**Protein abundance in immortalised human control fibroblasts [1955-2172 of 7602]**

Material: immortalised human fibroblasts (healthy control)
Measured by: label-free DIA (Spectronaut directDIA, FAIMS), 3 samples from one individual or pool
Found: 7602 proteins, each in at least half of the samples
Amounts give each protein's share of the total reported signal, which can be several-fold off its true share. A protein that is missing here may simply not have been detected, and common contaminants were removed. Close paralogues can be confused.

1955. NPC intracellular cholesterol transporter 1 (NPC1) [O15118]; 59 ppm
1956. CCR4-NOT transcription complex subunit 1 (CNOT1) [A5YKK6]; 58 ppm
1957. ER membrane protein complex subunit 4 (EMC4) [Q5J8M3]; 58 ppm
1958. Cullin-4B (CUL4B) [Q13620]; 58 ppm
1959. Protein enabled homolog (ENAH) [Q8N8S7]; 58 ppm
1960. HLA class I histocompatibility antigen, B alpha chain (HLA-B) [P01889]; 58 ppm
1961. Nucleolar protein 11 (NOL11) [Q9H8H0]; 58 ppm
1962. Tyrosine-protein phosphatase non-receptor type 2 (PTPN2) [P17706]; 58 ppm
1963. Nicotinamide phosphoribosyltransferase (NAMPT) [P43490]; 58 ppm
1964. Xaa-Pro dipeptidase (PEPD) [P12955]; 58 ppm
1965. Replication protein A 14 kDa subunit (RPA3) [P35244]; 58 ppm
1966. Secernin-1 (SCRN1) [Q12765]; 58 ppm
1967. Probable ATP-dependent RNA helicase DHX37 (DHX37) [Q8IY37]; 58 ppm
1968. Ribonucleases P/MRP protein subunit POP1 (POP1) [Q99575]; 58 ppm
1969. Lipase maturation factor 2 (LMF2) [Q9BU23]; 58 ppm
1970. Bromodomain adjacent to zinc finger domain protein 1A (BAZ1A) [Q9NRL2]; 58 ppm
1971. Collagen alpha-1(V) chain (COL5A1) [P20908]; 58 ppm
1972. Activator of basal transcription 1 (ABT1) [Q9ULW3]; 58 ppm
1973. Transport and Golgi organization protein 1 homolog (MIA3) [Q5JRA6]; 58 ppm
1974. Major facilitator superfamily domain-containing protein 10 (MFSD10) [Q14728]; 58 ppm
1975. ADP-ribose glycohydrolase MACROD1 (MACROD1) [Q9BQ69]; 58 ppm
1976. Exosome complex exonuclease RRP44 (DIS3) [Q9Y2L1]; 58 ppm
1977. RNA polymerase II subunit A C-terminal domain phosphatase SSU72 (SSU72) [Q9NP77]; 58 ppm
1978. Protein lin-7 homolog C (LIN7C) [Q9NUP9]; 58 ppm
1979. Eukaryotic translation initiation factor 1 (EIF1) [P41567]; 57 ppm
1980. Sorting nexin-1 (SNX1) [Q13596]; 57 ppm
1981. WD repeat-containing protein 74 (WDR74) [Q6RFH5]; 57 ppm
1982. Protein sel-1 homolog 1 (SEL1L) [Q9UBV2]; 57 ppm
1983. Nardilysin (NRDC) [O43847]; 57 ppm
1984. Translocating chain-associated membrane protein 1 (TRAM1) [Q15629]; 57 ppm
1985. Ubiquitin-conjugating enzyme E2 G2 (UBE2G2) [P60604]; 57 ppm
1986. Contactin-associated protein 1 (CNTNAP1) [P78357]; 57 ppm
1987. SUN domain-containing protein 1 (SUN1) [O94901]; 57 ppm
1988. Multiple coagulation factor deficiency protein 2 (MCFD2) [Q8NI22]; 57 ppm
1989. Ubiquitin carboxyl-terminal hydrolase isozyme L5 (UCHL5) [Q9Y5K5]; 57 ppm
1990. 45 kDa calcium-binding protein (SDF4) [Q9BRK5]; 57 ppm
1991. RNA-binding protein RO60 (RO60) [P10155]; 57 ppm
1992. Cysteine--tRNA ligase, cytoplasmic (CARS1) [P49589]; 57 ppm
1993. Mitogen-activated protein kinase kinase kinase kinase 4 (MAP4K4) [O95819]; 57 ppm
1994. Prefoldin subunit 1 (PFDN1) [O60925]; 57 ppm
1995. BRI3-binding protein (BRI3BP) [Q8WY22]; 57 ppm
1996. Thiosulfate sulfurtransferase (TST) [Q16762]; 57 ppm
1997. Double-strand break repair protein MRE11 (MRE11) [P49959]; 57 ppm
1998. COP9 signalosome complex subunit 7a (COPS7A) [Q9UBW8]; 57 ppm
1999. CCN family member 2 (CCN2) [P29279]; 57 ppm
2000. Proteasome adapter and scaffold protein ECM29 (ECPAS) [Q5VYK3]; 57 ppm
2001. Oxysterol-binding protein-related protein 8 (OSBPL8) [Q9BZF1]; 57 ppm
2002. Ras-related protein Rab-5B (RAB5B) [P61020]; 57 ppm
2003. Histone acetyltransferase type B catalytic subunit (HAT1) [O14929]; 57 ppm
2004. Transforming acidic coiled-coil-containing protein 1 (TACC1) [O75410]; 57 ppm
2005. Protein YIF1B (YIF1B) [Q5BJH7]; 57 ppm
2006. Glycine cleavage system H protein, mitochondrial (GCSH) [P23434]; 57 ppm
2007. Glycogenin-1 (GYG1) [P46976]; 57 ppm
2008. Anoctamin-10 (ANO10) [Q9NW15]; 56 ppm
2009. Kinesin-like protein KIF2A (KIF2A) [O00139]; 56 ppm
2010. Mitofusin-2 (MFN2) [O95140]; 56 ppm
2011. Quinone oxidoreductase (CRYZ) [Q08257]; 56 ppm
2012. N-alpha-acetyltransferase 50 (NAA50) [Q9GZZ1]; 56 ppm
2013. Mitochondrial pyruvate carrier 2 (MPC2) [O95563]; 56 ppm
2014. m-AAA protease-interacting protein 1, mitochondrial (MAIP1) [Q8WWC4]; 56 ppm
2015. Branched-chain-amino-acid aminotransferase, mitochondrial (BCAT2) [O15382]; 56 ppm
2016. Receptor expression-enhancing protein 3 (REEP3) [Q6NUK4]; 56 ppm
2017. Tripeptidyl-peptidase 1 (TPP1) [O14773]; 56 ppm
2018. ORM1-like protein 1 (ORMDL1) [Q9P0S3]; 56 ppm
2019. Transcriptional coactivator YAP1 (YAP1) [P46937]; 56 ppm
2020. Adenosine 5'-monophosphoramidase HINT2 (HINT2) [Q9BX68]; 56 ppm
2021. Cyclin-dependent kinase 4 (CDK4) [P11802]; 56 ppm
2022. Exosome complex component RRP42 (EXOSC7) [Q15024]; 56 ppm
2023. Calcium-regulated heat-stable protein 1 (CARHSP1) [Q9Y2V2]; 56 ppm
2024. Kinesin-like protein KIF11 (KIF11) [P52732]; 56 ppm
2025. DNA mismatch repair protein Msh6 (MSH6) [P52701]; 56 ppm
2026. Hsp70-binding protein 1 (HSPBP1) [Q9NZL4]; 56 ppm
2027. Integrator complex subunit 3 (INTS3) [Q68E01]; 56 ppm
2028. Syntaxin-18 (STX18) [Q9P2W9]; 56 ppm
2029. Equilibrative nucleoside transporter 1 (SLC29A1) [Q99808]; 56 ppm
2030. Transcriptional repressor protein YY1 (YY1) [P25490]; 56 ppm
2031. Ubiquitin-like modifier-activating enzyme 6 (UBA6) [A0AVT1]; 56 ppm
2032. Calcineurin B homologous protein 1 (CHP1) [Q99653]; 56 ppm
2033. CD320 antigen (CD320) [Q9NPF0]; 56 ppm
2034. Cleavage and polyadenylation specificity factor subunit 4 (CPSF4) [O95639]; 55 ppm
2035. Protein NOXP20 (FAM114A1) [Q8IWE2]; 55 ppm
2036. Death-inducer obliterator 1 (DIDO1) [Q9BTC0]; 55 ppm
2037. L-xylulose reductase (DCXR) [Q7Z4W1]; 55 ppm
2038. U3 small nucleolar RNA-associated protein 18 homolog (UTP18) [Q9Y5J1]; 55 ppm
2039. Dynactin subunit 3 (DCTN3) [O75935]; 55 ppm
2040. Cysteine-rich motor neuron 1 protein (CRIM1) [Q9NZV1]; 55 ppm
2041. FAST kinase domain-containing protein 4 (TBRG4) [Q969Z0]; 55 ppm
2042. Tyrosine-protein kinase JAK1 (JAK1) [P23458]; 55 ppm
2043. La-related protein 4 (LARP4) [Q71RC2]; 55 ppm
2044. WD repeat-containing protein 75 (WDR75) [Q8IWA0]; 55 ppm
2045. Protein wntless homolog (WLS) [Q5T9L3]; 55 ppm
2046. Small ribosomal subunit protein uS15m (MRPS15) [P82914]; 55 ppm
2047. Ubiquitin-conjugating enzyme E2 L3 (UBE2L3) [P68036]; 55 ppm
2048. Protein YIPF4 (YIPF4) [Q9BSR8]; 55 ppm
2049. Small ribosomal subunit protein uS9m (MRPS9) [P82933]; 55 ppm
2050. Ectonucleotide pyrophosphatase/phosphodiesterase family member 1 (ENPP1) [P22413]; 55 ppm
2051. Mitochondrial import inner membrane translocase subunit Tim23 (TIMM23) [O14925]; 55 ppm
2052. Serpin B6 (SERPINB6) [P35237]; 55 ppm
2053. Mitochondrial fission factor (MFF) [Q9GZY8]; 55 ppm
2054. Lipid scramblase CLPTM1L (CLPTM1L) [Q96KA5]; 55 ppm
2055. UDP-N-acetylglucosamine--peptide N-acetylglucosaminyltransferase 110 kDa subunit (OGT) [O15294]; 55 ppm
2056. DnaJ homolog subfamily C member 7 (DNAJC7) [Q99615]; 55 ppm
2057. Interferon-induced GTP-binding protein Mx2 (MX2) [P20592]; 55 ppm
2058. Anaphase-promoting complex subunit 7 (ANAPC7) [Q9UJX3]; 55 ppm
2059. Aspartate aminotransferase, cytoplasmic (GOT1) [P17174]; 55 ppm
2060. YTH domain-containing family protein 3 (YTHDF3) [Q7Z739]; 55 ppm
2061. Hydroxymethylglutaryl-CoA synthase, cytoplasmic (HMGCS1) [Q01581]; 55 ppm
2062. Deoxycytidylate deaminase (DCTD) [P32321]; 55 ppm
2063. Rho-associated protein kinase 2 (ROCK2) [O75116]; 55 ppm
2064. Glucosamine-6-phosphate deaminase 1 (GNPDA1) [P46926]; 55 ppm
2065. Sigma intracellular receptor 2 (TMEM97) [Q5BJF2]; 55 ppm
2066. Glutathione peroxidase 1 (GPX1) [P07203]; 55 ppm
2067. Large ribosomal subunit protein uL10m (MRPL10) [Q7Z7H8]; 55 ppm
2068. Actin nucleation-promoting factor WASL (WASL) [O00401]; 54 ppm
2069. Protein polybromo-1 (PBRM1) [Q86U86]; 54 ppm
2070. N-alpha-acetyltransferase 10 (NAA10) [P41227]; 54 ppm
2071. Syntaxin-12 (STX12) [Q86Y82]; 54 ppm
2072. DNA-3-methyladenine glycosylase (MPG) [P29372]; 54 ppm
2073. AH receptor-interacting protein (AIP) [O00170]; 54 ppm
2074. SWI/SNF-related matrix-associated actin-dependent regulator of chromatin subfamily B member 1 (SMARCB1) [Q12824]; 54 ppm
2075. H(+)/Cl(-) exchange transporter 7 (CLCN7) [P51798]; 54 ppm
2076. Protein canopy homolog 4 (CNPY4) [Q8N129]; 54 ppm
2077. Transformer-2 protein homolog alpha (TRA2A) [Q13595]; 54 ppm
2078. Acyl-coenzyme A thioesterase 13 (ACOT13) [Q9NPJ3]; 54 ppm
2079. Enhancer of mRNA-decapping protein 4 (EDC4) [Q6P2E9]; 54 ppm
2080. Lipoma-preferred partner (LPP) [Q93052]; 54 ppm
2081. Renin receptor (ATP6AP2) [O75787]; 54 ppm
2082. Protein diaphanous homolog 1 (DIAPH1) [O60610]; 54 ppm
2083. Glycosyltransferase 8 domain-containing protein 1 (GLT8D1) [Q68CQ7]; 54 ppm
2084. Sulfhydryl oxidase 2 (QSOX2) [Q6ZRP7]; 54 ppm
2085. Switch-associated protein 70 (SWAP70) [Q9UH65]; 54 ppm
2086. V-type proton ATPase 116 kDa subunit a 3 (TCIRG1) [Q13488]; 54 ppm
2087. Echinoderm microtubule-associated protein-like 4 (EML4) [Q9HC35]; 54 ppm
2088. Inner nuclear membrane protein Man1 (LEMD3) [Q9Y2U8]; 54 ppm
2089. Lysine-specific histone demethylase 1A (KDM1A) [O60341]; 54 ppm
2090. Golgi membrane protein 1 (GOLM1) [Q8NBJ4]; 54 ppm
2091. Protein mono-ADP-ribosyltransferase PARP14 (PARP14) [Q460N5]; 54 ppm
2092. Chromosome-associated kinesin KIF4A (KIF4A) [O95239]; 54 ppm
2093. NADH-ubiquinone oxidoreductase chain 2 (MT-ND2) [P03891]; 54 ppm
2094. Protein FAM98B (FAM98B) [Q52LJ0]; 54 ppm
2095. Adenylosuccinate synthetase isozyme 2 (ADSS2) [P30520]; 53 ppm
2096. Multidrug resistance-associated protein 1 (ABCC1) [P33527]; 53 ppm
2097. Cytochrome c oxidase assembly factor 7 (COA7) [Q96BR5]; 53 ppm
2098. Extracellular matrix protein 1 (ECM1) [Q16610]; 53 ppm
2099. Argininosuccinate synthase (ASS1) [P00966]; 53 ppm
2100. Msx2-interacting protein (SPEN) [Q96T58]; 53 ppm
2101. B-cell CLL/lymphoma 7 protein family member B (BCL7B) [Q9BQE9]; 53 ppm
2102. Ran-binding protein 3 (RANBP3) [Q9H6Z4]; 53 ppm
2103. Vesicle-associated membrane protein 7 (VAMP7) [P51809]; 53 ppm
2104. U6 snRNA-associated Sm-like protein LSm6 (LSM6) [P62312]; 53 ppm
2105. Pyruvate dehydrogenase phosphatase regulatory subunit, mitochondrial (PDPR) [Q8NCN5]; 53 ppm
2106. Importin-4 (IPO4) [Q8TEX9]; 53 ppm
2107. Ras-related protein Rab-9A (RAB9A) [P51151]; 53 ppm
2108. Suppressor of SWI4 1 homolog (PPAN) [Q9NQ55]; 53 ppm
2109. DNA-directed RNA polymerase II subunit RPB4 (POLR2D) [O15514]; 53 ppm
2110. PH-interacting protein (PHIP) [Q8WWQ0]; 53 ppm
2111. Charged multivesicular body protein 4b (CHMP4B) [Q9H444]; 52 ppm
2112. ATP-dependent zinc metalloprotease YME1L1 (YME1L1) [Q96TA2]; 52 ppm
2113. Symplekin (SYMPK) [Q92797]; 52 ppm
2114. Protein diaphanous homolog 3 (DIAPH3) [Q9NSV4]; 52 ppm
2115. Transcriptional enhancer factor TEF-1 (TEAD1) [P28347]; 52 ppm
2116. D-beta-hydroxybutyrate dehydrogenase, mitochondrial (BDH1) [Q02338]; 52 ppm
2117. GTPase Era, mitochondrial (ERAL1) [O75616]; 52 ppm
2118. Protein PBDC1 (PBDC1) [Q9BVG4]; 52 ppm
2119. Beta-glucuronidase (GUSB) [P08236]; 52 ppm
2120. Epidermal growth factor receptor substrate 15-like 1 (EPS15L1) [Q9UBC2]; 52 ppm
2121. Paired amphipathic helix protein Sin3a (SIN3A) [Q96ST3]; 52 ppm
2122. Integrin alpha-1 (ITGA1) [P56199]; 52 ppm
2123. Serine/threonine-protein kinase Nek7 (NEK7) [Q8TDX7]; 52 ppm
2124. Thioredoxin-like protein 4A (TXNL4A) [P83876]; 52 ppm
2125. Endoplasmic reticulum-Golgi intermediate compartment protein 3 (ERGIC3) [Q9Y282]; 52 ppm
2126. Cdc42 effector protein 1 (CDC42EP1) [Q00587]; 52 ppm
2127. Syntaxin-4 (STX4) [Q12846]; 52 ppm
2128. Polynucleotide 5'-hydroxyl-kinase NOL9 (NOL9) [Q5SY16]; 52 ppm
2129. Lysine-specific demethylase 2A (KDM2A) [Q9Y2K7]; 52 ppm
2130. Pumilio homolog 1 (PUM1) [Q14671]; 52 ppm
2131. 2',5'-phosphodiesterase 12 (PDE12) [Q6L8Q7]; 52 ppm
2132. Leukotriene A-4 hydrolase (LTA4H) [P09960]; 52 ppm
2133. NK-tumor recognition protein (NKTR) [P30414]; 52 ppm
2134. Large ribosomal subunit protein mL39 (MRPL39) [Q9NYK5]; 52 ppm
2135. Small ribosomal subunit protein bS6m (MRPS6) [P82932]; 52 ppm
2136. AP-3 complex subunit mu-1 (AP3M1) [Q9Y2T2]; 52 ppm
2137. mRNA cap guanine-N(7) methyltransferase (RNMT) [O43148]; 52 ppm
2138. Probable ribosome biogenesis protein RLP24 (RSL24D1) [Q9UHA3]; 51 ppm
2139. Splicing factor 1 (SF1) [Q15637]; 51 ppm
2140. Mitochondrial import inner membrane translocase subunit TIM16 (PAM16) [Q9Y3D7]; 51 ppm
2141. Golgi SNAP receptor complex member 2 (GOSR2) [O14653]; 51 ppm
2142. Lysine-specific demethylase PHF2 (PHF2) [O75151]; 51 ppm
2143. Vesicle transport protein SEC20 (BNIP1) [Q12981]; 51 ppm
2144. Coiled-coil domain-containing protein 86 (CCDC86) [Q9H6F5]; 51 ppm
2145. Exosome complex component RRP40 (EXOSC3) [Q9NQT5]; 51 ppm
2146. NADH dehydrogenase [ubiquinone] 1 alpha subcomplex subunit 7 (NDUFA7) [O95182]; 51 ppm
2147. NudC domain-containing protein 1 (NUDCD1) [Q96RS6]; 51 ppm
2148. Rap1 GTPase-GDP dissociation stimulator 1 (RAP1GDS1) [P52306]; 51 ppm
2149. Beta-galactosidase (GLB1) [P16278]; 51 ppm
2150. Coiled-coil domain-containing protein 134 (CCDC134) [Q9H6E4]; 51 ppm
2151. Mannose-1-phosphate guanylyltransferase catalytic subunit beta (GMPPB) [Q9Y5P6]; 51 ppm
2152. Ferritin heavy chain (FTH1) [P02794]; 51 ppm
2153. RNA-binding protein 12B (RBM12B) [Q8IXT5]; 51 ppm
2154. ELKS/Rab6-interacting/CAST family member 1 (ERC1) [Q8IUD2]; 51 ppm
2155. Plasminogen activator inhibitor 2 (SERPINB2) [P05120]; 51 ppm
2156. Heat shock 70 kDa protein 13 (HSPA13) [P48723]; 51 ppm
2157. Acid ceramidase (ASAH1) [Q13510]; 51 ppm
2158. Carboxypeptidase Q (CPQ) [Q9Y646]; 51 ppm
2159. Periostin (POSTN) [Q15063]; 51 ppm
2160. Cohesin subunit SA-1 (STAG1) [Q8WVM7]; 51 ppm
2161. Atlastin-2 (ATL2) [Q8NHH9]; 51 ppm
2162. Phosphoserine aminotransferase (PSAT1) [Q9Y617]; 51 ppm
2163. General transcription factor 3C polypeptide 5 (GTF3C5) [Q9Y5Q8]; 50 ppm
2164. DnaJ homolog subfamily B member 1 (DNAJB1) [P25685]; 50 ppm
2165. Oxaloacetate tautomerase FAHD2A, mitochondrial (FAHD2A) [Q96GK7]; 50 ppm
2166. Kinesin-like protein KIF2C (KIF2C) [Q99661]; 50 ppm
2167. DnaJ homolog subfamily B member 6 (DNAJB6) [O75190]; 50 ppm
2168. Acyl-CoA (8-3)-desaturase (FADS1) [O60427]; 50 ppm
2169. Threonylcarbamoyladenosine tRNA methylthiotransferase (CDKAL1) [Q5VV42]; 50 ppm
2170. Major prion protein (PRNP) [P04156]; 50 ppm
2171. ER membrane protein complex subunit 8 (EMC8) [O43402]; 50 ppm
2172. Interferon-inducible double-stranded RNA-dependent protein kinase activator A (PRKRA) [O75569]; 50 ppm